TNFAIP2 – TNF alpha induced protein 2, Gallus gallus

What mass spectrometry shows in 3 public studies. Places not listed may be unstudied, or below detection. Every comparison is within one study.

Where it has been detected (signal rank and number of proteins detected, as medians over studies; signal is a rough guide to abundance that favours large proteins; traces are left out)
- liver	rank 2100 of 5300 (1 study)
- bursa of Fabricius (Gallus gallus with Reticuloendotheliosis virus)	rank 3400 of 5600 (1 study)

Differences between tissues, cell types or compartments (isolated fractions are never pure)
- Gallus gallus embryo cells | migrasomes (collagen) vs cell body | 2× higher (n=3)